# Bos taurus RAB3B – Ras-related protein Rab-3B [P10948]

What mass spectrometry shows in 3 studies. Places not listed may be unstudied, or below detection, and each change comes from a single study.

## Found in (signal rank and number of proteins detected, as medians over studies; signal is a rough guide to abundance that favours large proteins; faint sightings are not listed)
• cumulus cells — no. 500 of 2100 (1 study)
• anterior pituitary — no. 1600 of 3800 (1 study)
• arcuate nucleus — no. 2300 of 4300 (1 study)

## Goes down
• anterior pituitary gland of 21-week-old Angus heifer calves | high plane of nutrition vs moderate plane of nutrition | 1.7× (n=12)